# Escherichia coli UPF0229 protein YeaH (yeaH)

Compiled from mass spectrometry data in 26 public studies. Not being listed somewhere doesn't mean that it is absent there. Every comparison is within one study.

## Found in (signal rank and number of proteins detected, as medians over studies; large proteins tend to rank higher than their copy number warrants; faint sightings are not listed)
- biofilm  rank 560 of 2100 (2 studies, 500 to 620)
- adhered cells  rank 720 of 1000 (1 study)
- cultured cells  rank 1200 of 2000 (18 studies, middle half 930 to 1300)
- cultured cells (Escherichia coli with Escherichia phage hildybeyeler)  rank 1300 of 2400 (1 study)

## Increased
- pta mutant vs wild type — Escherichia coli cells — 1.7-fold (n=3)
- fur deletion vs wild type, anaerobic growth — uropathogenic Escherichia coli CFT073 cells grown in MOPS glucose minimal medium — 2.9-fold (n=3)
- fur ryhB double deletion vs wild type, anaerobic growth — uropathogenic Escherichia coli CFT073 cells grown in MOPS glucose minimal medium — 1.9-fold (n=3)
- aerobic vs anaerobic growth, wild type — Escherichia coli K-12 MG1655 cells grown in MOPS glucose minimal medium — 2-fold (n=3)
- early stationary phase vs exponential phase — Escherichia coli K-12 DH5α cells grown in M9LB medium — 2.4-fold (n=3)
- early stationary phase vs exponential phase — OOPS interphase (protein-RNA adducts) from UV-cross-linked Escherichia coli K-12 DH5α cells grown in M9LB medium — 2.2-fold (n=3)
- sdsR deletion vs wild type — Escherichia coli K-12 MG1655 cells grown in Gutnick minimal medium and nitrogen-starved for 24 h — 2-fold (n=3)

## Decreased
- valine added vs no addition, editing-deficient IleRS — Escherichia coli K-12 cells — quantified only in ed blank (n=4)
- norvaline added vs no addition, editing-deficient IleRS — Escherichia coli K-12 cells — quantified only in ed blank (n=4)
- 90 min outgrowth vs stationary phase (0 min) — Escherichia coli K-12 cells growing in LB — 2.8-fold (n=2)
- 5x rnpA49 amplification vs rnpA49 parent, both at 40 C — Escherichia coli K-12 MG1655 cultures — 1.3-fold (n=2)